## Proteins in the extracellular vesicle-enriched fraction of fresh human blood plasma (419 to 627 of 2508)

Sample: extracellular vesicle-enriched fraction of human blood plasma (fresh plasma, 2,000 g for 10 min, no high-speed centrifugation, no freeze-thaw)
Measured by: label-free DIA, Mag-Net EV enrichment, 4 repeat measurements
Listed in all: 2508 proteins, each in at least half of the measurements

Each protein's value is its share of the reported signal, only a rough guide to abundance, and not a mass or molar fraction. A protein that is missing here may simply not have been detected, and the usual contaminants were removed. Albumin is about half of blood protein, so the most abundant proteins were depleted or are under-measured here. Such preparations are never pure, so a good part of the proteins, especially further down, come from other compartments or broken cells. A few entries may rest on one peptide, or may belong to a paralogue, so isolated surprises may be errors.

| Rank | Gene | Protein name | Amount (ppm) | Found in | Known location |
| --- | --- | --- | --- | --- | --- |
| 419 | STK24 | Serine/threonine-protein kinase 24 | 130 | 4/4 | cytoplasm and nucleus |
| 420 | SHF | SH2 domain-containing adapter protein F | 130 | 4/4 |  |
| 421 | CAND1 | Cullin-associated NEDD8-dissociated protein 1 | 130 | 4/4 | cytoplasm and nucleus |
| 422 | GNB1 | Guanine nucleotide-binding protein G(I)/G(S)/G(T) subunit beta-1 | 130 | 4/4 |  |
| 423 | VASP | Vasodilator-stimulated phosphoprotein | 130 | 4/4 | cytoplasm and cytoskeleton |
| 424 | LPP | Lipoma-preferred partner | 130 | 4/4 | nucleus and cytoplasm |
| 425 | SNCA | Alpha-synuclein | 130 | 4/4 | cytoplasm and membrane |
| 426 | C1QB | Complement C1q subcomponent subunit B | 130 | 4/4 | secreted and cell surface |
| 427 | ST13 | Hsc70-interacting protein | 130 | 4/4 | cytoplasm |
| 428 | COPA | Coatomer subunit alpha | 130 | 4/4 | cytoplasm and Golgi |
| 429 | HSPA1A/HSPA1B | Heat shock 70 kDa protein 1A | 130 | 4/4 | cytoplasm and nucleus |
| 430 | VDAC1 | Non-selective voltage-gated ion channel VDAC1 | 130 | 4/4 | mitochondrion and cell membrane |
| 431 | GNAZ | Guanine nucleotide-binding protein G(z) subunit alpha | 130 | 4/4 | membrane |
| 432 | G6PD | Glucose-6-phosphate 1-dehydrogenase | 120 | 4/4 | cytoplasm and cytosol |
| 433 | KALRN | Kalirin | 120 | 4/4 | cytoplasm and cytoskeleton |
| 434 | FCER1G | High affinity immunoglobulin epsilon receptor subunit gamma | 120 | 4/4 | cell membrane |
| 435 | CASS4 | Cas scaffolding protein family member 4 | 120 | 4/4 | cytoplasm and cytoskeleton |
| 436 | ICAM2 | Intercellular adhesion molecule 2 | 120 | 4/4 | membrane and cell projection |
| 437 | FASN | Fatty acid synthase | 120 | 4/4 | cytoplasm and melanosome |
| 438 | PLEKHO2 | Pleckstrin homology domain-containing family O member 2 | 120 | 4/4 |  |
| 439 | C8B | Complement component C8 beta chain | 120 | 4/4 | secreted and target cell membrane |
| 440 | IGLV1-51 | Immunoglobulin lambda variable 1-51 | 120 | 4/4 | secreted and cell membrane |
| 441 | TMX1 | Thioredoxin-related transmembrane protein 1 | 120 | 4/4 | endoplasmic reticulum and mitochondrion |
| 442 | B3GNT2 | N-acetyllactosaminide beta-1,3-N-acetylglucosaminyltransferase 2 | 120 | 4/4 | Golgi |
| 443 | PLTP | Phospholipid transfer protein | 120 | 4/4 | secreted and nucleus |
| 444 | CCT5 | T-complex protein 1 subunit epsilon | 120 | 4/4 | cytoplasm and cytoskeleton |
| 445 | EIF5 | Eukaryotic translation initiation factor 5 | 120 | 4/4 | cytoplasm |
| 446 | SLMAP | Sarcolemmal membrane-associated protein | 120 | 4/4 | cell membrane and sarcolemma |
| 447 | DNAH8 | Dynein axonemal heavy chain 8 | 120 | 4/4 | cytoplasm and cytoskeleton |
| 448 | MGST2 | Microsomal glutathione S-transferase 2 | 120 | 4/4 | endoplasmic reticulum and microsome membrane |
| 449 | EMILIN1 | EMILIN-1 | 120 | 4/4 | secreted and extracellular space |
| 450 | RASGRP2 | RAS guanyl-releasing protein 2 | 120 | 4/4 | cytoplasm and cytosol |
| 451 | EHBP1L1 | EH domain-binding protein 1-like protein 1 | 120 | 4/4 | endosome |
| 452 | EIF2S2 | Eukaryotic translation initiation factor 2 subunit 2 | 120 | 4/4 | cytoplasm and cytosol |
| 453 | ARPC5 | Actin-related protein 2/3 complex subunit 5 | 120 | 4/4 | cytoplasm and cytoskeleton |
| 454 | UNC13D | Protein unc-13 homolog D | 120 | 4/4 | cytoplasm and membrane |
| 455 | PDE5A | cGMP-specific 3',5'-cyclic phosphodiesterase | 120 | 4/4 |  |
| 456 | CS | Citrate synthase, mitochondrial | 110 | 4/4 | mitochondrion |
| 457 | SLC25A3 | Solute carrier family 25 member 3 | 110 | 4/4 | mitochondrion |
| 458 | WDR97 | WD repeat-containing protein 97 | 110 | 4/4 |  |
| 459 | YTHDC2 | 3'-5' RNA helicase YTHDC2 | 110 | 4/4 | cytoplasm and perinuclear region |
| 460 | SLC4A1 | Band 3 anion transport protein | 110 | 4/4 | cell membrane and basolateral cell membrane |
| 461 | PGRMC1 | Membrane-associated progesterone receptor component 1 | 110 | 4/4 | microsome membrane and smooth endoplasmic reticulum membrane |
| 462 | DECR1 | 2,4-dienoyl-CoA reductase [(3E)-enoyl-CoA-producing], mitochondrial | 110 | 4/4 | mitochondrion |
| 463 | LAMTOR1 | Ragulator complex protein LAMTOR1 | 110 | 4/4 | lysosome and late endosome membrane |
| 464 | CNDP1 | Beta-Ala-His dipeptidase | 110 | 4/4 | secreted |
| 465 | PSMB1 | Proteasome subunit beta type-1 | 110 | 4/4 | cytoplasm and nucleus |
| 466 | SURF4 | Surfeit locus protein 4 | 110 | 4/4 | endoplasmic reticulum and Golgi |
| 467 | PPIF | Peptidyl-prolyl cis-trans isomerase F, mitochondrial | 110 | 4/4 | mitochondrion |
| 468 | TMBIM1 | Protein lifeguard 3 | 110 | 4/4 | membrane and lysosome |
| 469 | PRKCSH | Glucosidase 2 subunit beta | 110 | 4/4 | endoplasmic reticulum |
| 470 | PHB1 | Prohibitin 1 | 110 | 4/4 | mitochondrion and nucleus |
| 471 | SEPTIN7 | Septin-7 | 110 | 4/4 | cytoplasm and chromosome |
| 472 | LCAT | Phosphatidylcholine-sterol acyltransferase | 110 | 4/4 | secreted |
| 473 | CNST | Consortin | 110 | 4/4 | cell membrane and Golgi |
| 474 | RAN | GTP-binding nuclear protein Ran | 110 | 4/4 | nucleus and cytoplasm |
| 475 | SPTBN1 | Spectrin beta chain, non-erythrocytic 1 | 110 | 4/4 | cytoplasm and cytoskeleton |
| 476 | UBB/UBC/RPS27A/… | Polyubiquitin-B | 110 | 4/4 | cytoplasm and nucleus |
| 477 | CCT6A | T-complex protein 1 subunit zeta | 110 | 4/4 | cytoplasm |
| 478 | RPN1 | Dolichyl-diphosphooligosaccharide--protein glycosyltransferase subunit 1 | 110 | 4/4 | endoplasmic reticulum and melanosome |
| 479 | HLA-C | HLA class I histocompatibility antigen, C alpha chain | 110 | 4/4 | cell membrane and endoplasmic reticulum |
| 480 | DAAM1 | Disheveled-associated activator of morphogenesis 1 | 110 | 4/4 | cytoplasm and cytoskeleton |
| 481 | ATP5MG | ATP synthase F(0) complex subunit g, mitochondrial | 100 | 4/4 | mitochondrion |
| 482 | TUFM | Elongation factor Tu, mitochondrial | 100 | 4/4 | mitochondrion |
| 483 | KIAA0513 | Uncharacterized protein KIAA0513 | 100 | 4/4 | cytoplasm |
| 484 | TOR4A | Torsin-4A | 100 | 4/4 | membrane |
| 485 | ANK1 | Ankyrin-1 | 100 | 4/4 | cytoplasm and cytoskeleton |
| 486 | CAPNS1 | Calpain small subunit 1 | 100 | 4/4 | cytoplasm and cell membrane |
| 487 | APOF | Apolipoprotein F | 100 | 4/4 | secreted |
| 488 | UBE2O | (E3-independent) E2 ubiquitin-conjugating enzyme | 100 | 4/4 | cytoplasm and nucleus |
| 489 | UBASH3B | Ubiquitin-associated and SH3 domain-containing protein B | 100 | 4/4 | cytoplasm and nucleus |
| 490 | SLK | STE20-like serine/threonine-protein kinase | 100 | 4/4 | cytoplasm |
| 491 | ARHGAP6 | Rho GTPase-activating protein 6 | 100 | 4/4 | cytoplasm |
| 492 | IGKV1-5 | Immunoglobulin kappa variable 1-5 | 100 | 4/4 | secreted and cell membrane |
| 493 | COX6C | Cytochrome c oxidase subunit 6C | 100 | 4/4 | mitochondrion |
| 494 | IGFBP3 | Insulin-like growth factor-binding protein 3 | 100 | 4/4 | secreted and nucleus |
| 495 | HLA-F | HLA class I histocompatibility antigen, alpha chain F | 100 | 2/4 | cell membrane and early endosome membrane |
| 496 | PRKCB | Protein kinase C beta type | 100 | 4/4 | cytoplasm and nucleus |
| 497 | PDIA5 | Protein disulfide-isomerase A5 | 100 | 4/4 | endoplasmic reticulum |
| 498 | CDH18 | Cadherin-18 | 100 | 4/4 | cell membrane |
| 499 | MAVS | Mitochondrial antiviral-signaling protein | 99 | 4/4 | mitochondrion and peroxisome |
| 500 | SACM1L | Phosphatidylinositol-3-phosphatase SAC1 | 99 | 4/4 | endoplasmic reticulum and Golgi |
| 501 | IGHV6-1 | Immunoglobulin heavy variable 6-1 | 99 | 4/4 | secreted and cell membrane |
| 502 | SLC25A6 | ADP/ATP translocase 3 | 99 | 4/4 | mitochondrion and membrane |
| 503 | RALB | Ras-related protein Ral-B | 99 | 4/4 | cell membrane and midbody |
| 504 | AP1B1 | AP-1 complex subunit beta-1 | 98 | 4/4 | Golgi and cytoplasmic vesicle |
| 505 | WASF2 | Actin-binding protein WASF2 | 97 | 4/4 | cytoplasm and cytoskeleton |
| 506 | FETUB | Fetuin-B | 97 | 4/4 | secreted |
| 507 | HADHA | Trifunctional enzyme subunit alpha, mitochondrial | 96 | 4/4 | mitochondrion |
| 508 | ATL3 | Atlastin-3 | 96 | 4/4 | endoplasmic reticulum |
| 509 | TMED9 | Transmembrane emp24 domain-containing protein 9 | 96 | 4/4 | endoplasmic reticulum and Golgi |
| 510 | PDE3A | cGMP-inhibited 3',5'-cyclic phosphodiesterase 3A | 96 | 4/4 | membrane and cytoplasm |
| 511 | ARPC1B | Actin-related protein 2/3 complex subunit 1B | 96 | 4/4 | cytoplasm and cytoskeleton |
| 512 | PRKAR1A | cAMP-dependent protein kinase type I-alpha regulatory subunit | 96 | 4/4 | cell membrane |
| 513 | MFSD1 | Lysosomal dipeptide transporter MFSD1 | 95 | 4/4 | lysosome |
| 514 | MDH2 | Malate dehydrogenase, mitochondrial | 95 | 4/4 | mitochondrion |
| 515 | APP | Amyloid-beta precursor protein | 94 | 4/4 | cell membrane and membrane |
| 516 | ESAM | Endothelial cell-selective adhesion molecule | 94 | 4/4 | cell junction and adherens junction |
| 517 | MPP1 | 55 kDa erythrocyte membrane protein | 94 | 4/4 | cell membrane and cell projection |
| 518 | PCSK9 | Proprotein convertase subtilisin/kexin type 9 | 94 | 4/4 | cytoplasm and secreted |
| 519 | CPT1A | Carnitine O-palmitoyltransferase 1, liver isoform | 94 | 4/4 | mitochondrion |
| 520 | SPARCL1 | SPARC-like protein 1 | 93 | 4/4 | secreted and extracellular space |
| 521 | IPO7 | Importin-7 | 93 | 4/4 | cytoplasm and nucleus |
| 522 | PRKDC | DNA-dependent protein kinase catalytic subunit | 93 | 4/4 | nucleus and nucleolus |
| 523 | TCP1 | T-complex protein 1 subunit alpha | 93 | 4/4 | cytoplasm and cytosol |
| 524 | C8G | Complement component C8 gamma chain | 93 | 4/4 | secreted and target cell membrane |
| 525 | SKAP2 | Src kinase-associated phosphoprotein 2 | 92 | 4/4 | cytoplasm |
| 526 | RASA3 | Ras GTPase-activating protein 3 | 92 | 4/4 | cell membrane |
| 527 | IGHV5-10-1 | Immunoglobulin heavy variable 5-10-1 | 92 | 4/4 | secreted and cell membrane |
| 528 | MBL2 | Mannose-binding protein C | 91 | 4/4 | secreted |
| 529 | STT3B | Dolichyl-diphosphooligosaccharide--protein glycosyltransferase subunit STT3B | 91 | 4/4 | endoplasmic reticulum |
| 530 | DDOST | Dolichyl-diphosphooligosaccharide--protein glycosyltransferase 48 kDa subunit | 91 | 4/4 | endoplasmic reticulum |
| 531 | PEAR1 | Platelet endothelial aggregation receptor 1 | 91 | 4/4 | cell membrane and cell projection |
| 532 | FLII | Protein flightless-1 homolog | 91 | 4/4 | nucleus and cytoplasm |
| 533 | RFC1 | Replication factor C subunit 1 | 90 | 4/4 | nucleus |
| 534 | DCTN1 | Dynactin subunit 1 | 90 | 4/4 | cytoplasm and cytoskeleton |
| 535 | NUMA1 | Nuclear mitotic apparatus protein 1 | 89 | 4/4 | nucleus and nucleoplasm |
| 536 | PRDX1 | Peroxiredoxin-1 | 88 | 4/4 | cytoplasm and melanosome |
| 537 | CCT4 | T-complex protein 1 subunit delta | 88 | 4/4 | cytoplasm and melanosome |
| 538 | IGLV8-61 | Immunoglobulin lambda variable 8-61 | 87 | 4/4 | secreted and cell membrane |
| 539 | UGGT1 | UDP-glucose:glycoprotein glucosyltransferase 1 | 87 | 4/4 | endoplasmic reticulum |
| 540 | IGLV3-9 | Immunoglobulin lambda variable 3-9 | 87 | 4/4 | secreted and cell membrane |
| 541 | VAPA | Vesicle-associated membrane protein-associated protein A | 87 | 4/4 | endoplasmic reticulum and cell membrane |
| 542 | RAB5C | Ras-related protein Rab-5C | 87 | 4/4 | cell membrane and early endosome membrane |
| 543 | ATP1A1 | Sodium/potassium-transporting ATPase subunit alpha-1 | 87 | 4/4 | cell membrane and basolateral cell membrane |
| 544 | LRG1 | Leucine-rich alpha-2-glycoprotein | 86 | 4/4 | secreted |
| 545 | HDGF | Hepatoma-derived growth factor | 86 | 4/4 | nucleus and cytoplasm |
| 546 | PRKACB | cAMP-dependent protein kinase catalytic subunit beta | 86 | 4/4 | cytoplasm and cell membrane |
| 547 | SLC25A24 | Mitochondrial adenyl nucleotide antiporter SLC25A24 | 86 | 4/4 | mitochondrion |
| 548 | CCT7 | T-complex protein 1 subunit eta | 85 | 4/4 | cytoplasm |
| 549 | MENT | Protein MENT | 85 | 4/4 | secreted |
| 550 | IGLV2-8 | Immunoglobulin lambda variable 2-8 | 85 | 4/4 | secreted and cell membrane |
| 551 | FYN | Tyrosine-protein kinase Fyn | 84 | 4/4 | cytoplasm and nucleus |
| 552 | TXN | Thioredoxin | 84 | 4/4 | nucleus and cytoplasm |
| 553 | RAB14 | Ras-related protein Rab-14 | 84 | 4/4 | recycling endosome and early endosome membrane |
| 554 | ARHGDIB | Rho GDP-dissociation inhibitor 2 | 84 | 4/4 | cytoplasm and cytosol |
| 555 | SFXN3 | Sideroflexin-3 | 84 | 4/4 | mitochondrion |
| 556 | IER5 | Immediate early response gene 5 protein | 84 | 4/4 | nucleus and cytoplasm |
| 557 | CYB5R1 | NADH-cytochrome b5 reductase 1 | 84 | 4/4 | membrane |
| 558 | PGLYRP2 | N-acetylmuramoyl-L-alanine amidase | 84 | 4/4 | secreted and membrane |
| 559 | CD84 | SLAM family member 5 | 84 | 4/4 | cell membrane |
| 560 | COPG1 | Coatomer subunit gamma-1 | 84 | 4/4 | cytoplasm and Golgi |
| 561 | CKAP5 | Cytoskeleton-associated protein 5 | 83 | 4/4 | cytoplasm and cytoskeleton |
| 562 | PPP2R1A | Serine/threonine-protein phosphatase 2A 65 kDa regulatory subunit A alpha isoform | 83 | 4/4 | cytoplasm and nucleus |
| 563 | KIF5B | Kinesin-1 heavy chain | 83 | 4/4 | cytoplasm and cytoskeleton |
| 564 | MACIR | Macrophage immunometabolism regulator | 82 | 3/4 | cytoplasm and cell projection |
| 565 | ABHD16A | Phosphatidylserine lipase ABHD16A | 81 | 4/4 | membrane |
| 566 | BARD1 | BRCA1-associated RING domain protein 1 | 81 | 4/4 | nucleus |
| 567 | DHRS7 | Dehydrogenase/reductase SDR family member 7 | 81 | 4/4 | endoplasmic reticulum |
| 568 | AP3D1 | AP-3 complex subunit delta-1 | 80 | 4/4 | cytoplasm and Golgi |
| 569 | ACLY | ATP-citrate synthase | 80 | 4/4 | cytoplasm and cytosol |
| 570 | MAGED2 | Melanoma-associated antigen D2 | 80 | 4/4 |  |
| 571 | CDC42 | Cell division control protein 42 homolog | 79 | 4/4 | cell membrane and cytoplasm |
| 572 | VAMP8 | Vesicle-associated membrane protein 8 | 79 | 4/4 | lysosome and early endosome membrane |
| 573 | TNIK | TRAF2 and NCK-interacting protein kinase | 79 | 4/4 | nucleus and cytoplasm |
| 574 | ALG10 | Dol-P-Glc:Glc(2)Man(9)GlcNAc(2)-PP-Dol alpha-1,2-glucosyltransferase | 79 | 4/4 | endoplasmic reticulum |
| 575 | PIP4K2A | Phosphatidylinositol 5-phosphate 4-kinase type-2 alpha | 78 | 4/4 | cell membrane and nucleus |
| 576 | PSMA4 | Proteasome subunit alpha type-4 | 78 | 4/4 | cytoplasm and nucleus |
| 577 | HSPA9 | Stress-70 protein, mitochondrial | 78 | 4/4 | mitochondrion and nucleus |
| 578 | USO1 | General vesicular transport factor p115 | 78 | 4/4 | cytoplasm and cytosol |
| 579 | RTN1 | Reticulon-1 | 78 | 4/4 | endoplasmic reticulum and Golgi |
| 580 | APEH | Acylamino-acid-releasing enzyme | 78 | 4/4 | cytoplasm |
| 581 | ARPC3 | Actin-related protein 2/3 complex subunit 3 | 78 | 4/4 | cytoplasm and cytoskeleton |
| 582 | ANXA6 | Annexin A6 | 77 | 4/4 | cytoplasm and melanosome |
| 583 | SEPTIN6 | Septin-6 | 77 | 4/4 | cytoplasm and cytoskeleton |
| 584 | TAOK3 | Serine/threonine-protein kinase TAO3 | 77 | 4/4 | cytoplasm and cell membrane |
| 585 | NCAM1 | Neural cell adhesion molecule 1 | 77 | 4/4 | cell membrane and secreted |
| 586 | FER | Tyrosine-protein kinase Fer | 77 | 4/4 | cytoplasm and cytoskeleton |
| 587 | PHB2 | Prohibitin-2 | 77 | 4/4 | mitochondrion and cytoplasm |
| 588 | CD226 | CD226 antigen | 76 | 4/4 | cell membrane |
| 589 | DCTN2 | Dynactin subunit 2 | 76 | 4/4 | cytoplasm and cytoskeleton |
| 590 | NCL | Nucleolin | 76 | 4/4 | nucleus and nucleolus |
| 591 | IGHV3-30/IGHV3-30-5 | Immunoglobulin heavy variable 3-30 | 76 | 4/4 | secreted and cell membrane |
| 592 | IRAG1 | Inositol 1,4,5-triphosphate receptor associated 1 | 75 | 4/4 | cytoplasm and perinuclear region |
| 593 | ACTN2 | Alpha-actinin-2 | 75 | 4/4 | cytoplasm and myofibril |
| 594 | USP5 | Ubiquitin carboxyl-terminal hydrolase 5 | 74 | 4/4 | cytoplasm and stress granule |
| 595 | SLC9A1 | Sodium/hydrogen exchanger 1 | 74 | 4/4 | cell membrane and basolateral cell membrane |
| 596 | SMC1A | Structural maintenance of chromosomes protein 1A | 74 | 4/4 | nucleus and chromosome |
| 597 | PSME1 | Proteasome activator complex subunit 1 | 74 | 4/4 |  |
| 598 | F7 | Coagulation factor VII | 73 | 4/4 | secreted |
| 599 | ABI1 | Abl interactor 1 | 73 | 4/4 | cytoplasm and nucleus |
| 600 | ATP6V0D1 | V-type proton ATPase subunit d 1 | 73 | 4/4 | membrane and lysosome |
| 601 | TMOD3 | Tropomodulin-3 | 73 | 4/4 | cytoplasm and cytoskeleton |
| 602 | ACTR3B | Actin-related protein 3B | 73 | 4/4 | cytoplasm and cytoskeleton |
| 603 | CFHR4 | Complement factor H-related protein 4 | 72 | 4/4 | secreted |
| 604 | DNM1 | Dynamin-1 | 72 | 4/4 | cell membrane and membrane |
| 605 | DOK3 | Docking protein 3 | 72 | 4/4 | cytoplasm and cell membrane |
| 606 | HSP90AA2P | Heat shock protein HSP 90-alpha A2 | 72 | 4/4 | cytoplasm |
| 607 | JAM3 | Junctional adhesion molecule C | 72 | 4/4 | cell membrane and cell junction |
| 608 | PIP4K2B | Phosphatidylinositol 5-phosphate 4-kinase type-2 beta | 72 | 4/4 | endoplasmic reticulum and cell membrane |
| 609 | ATP8A1 | Phospholipid-transporting ATPase IA | 71 | 4/4 | cytoplasmic vesicle and secretory vesicle |
| 610 | SIPA1 | Signal-induced proliferation-associated protein 1 | 71 | 4/4 | nucleus and cytoplasm |
| 611 | F12 | Coagulation factor XII | 71 | 4/4 | secreted |
| 612 | UBASH3A | Ubiquitin-associated and SH3 domain-containing protein A | 71 | 4/4 | cytoplasm and nucleus |
| 613 | CMIP | C-Maf-inducing protein | 71 | 4/4 | nucleus and cytoplasm |
| 614 | RTN2 | Reticulon-2 | 71 | 4/4 | endoplasmic reticulum and sarcoplasmic reticulum membrane |
| 615 | COL23A1 | Collagen alpha-1(XXIII) chain | 70 | 4/4 | cell membrane |
| 616 | ITPR1 | Inositol 1,4,5-trisphosphate-gated calcium channel ITPR1 | 70 | 4/4 | endoplasmic reticulum and cytoplasmic vesicle |
| 617 | LBX2 | Transcription factor LBX2 | 70 | 4/4 | nucleus |
| 618 | ARL8B | ADP-ribosylation factor-like protein 8B | 69 | 4/4 | late endosome membrane and lysosome |
| 619 | COPB1 | Coatomer subunit beta | 69 | 4/4 | cytoplasm and Golgi |
| 620 | MAP3K9 | Mitogen-activated protein kinase kinase kinase 9 | 69 | 4/4 |  |
| 621 | CDC42BPB | Serine/threonine-protein kinase MRCK beta | 69 | 4/4 | cytoplasm and cell membrane |
| 622 | PSMA5 | Proteasome subunit alpha type-5 | 69 | 4/4 | cytoplasm and nucleus |
| 623 | EIF5A | Eukaryotic translation initiation factor 5A-1 | 69 | 4/4 | cytoplasm and nucleus |
| 624 | RAC2 | Ras-related C3 botulinum toxin substrate 2 | 69 | 4/4 | cytoplasm |
| 625 | IGLV3-10 | Immunoglobulin lambda variable 3-10 | 68 | 4/4 | secreted and cell membrane |
| 626 | GBP2 | Guanylate-binding protein 2 | 68 | 4/4 | cytoplasmic vesicle membrane and Golgi |
| 627 | KLKB1 | Plasma kallikrein | 68 | 4/4 | secreted |